LOC100791570, RRM domain-containing protein in Glycine max

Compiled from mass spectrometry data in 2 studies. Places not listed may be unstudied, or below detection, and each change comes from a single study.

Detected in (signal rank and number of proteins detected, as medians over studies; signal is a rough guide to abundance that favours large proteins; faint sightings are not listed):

• root [#3500 of 5500 (1 study)]
• leaf [#4800 of 7200 (1 study)]

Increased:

• flooding (2 days) vs non-flooded, in wild type, in roots including hypocotyl of 4-day-old soybean seedlings, cultivar Enrei: 1.6x (n=3)